Glycine max LOC100305723 – NADH dehydrogenase [ubiquinone] 1 beta subcomplex subunit 9

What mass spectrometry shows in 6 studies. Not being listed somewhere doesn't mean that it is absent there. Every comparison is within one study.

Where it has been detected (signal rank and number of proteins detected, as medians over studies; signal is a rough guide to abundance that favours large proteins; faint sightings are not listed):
radicle	rank 1100 of 3100 (1 study)
alternative protein food	rank 1300 of 4300 (1 study)
leaf	rank 1200 of 1900 (3 studies, 1100 to 1700)
root	rank 3500 of 5500 (1 study)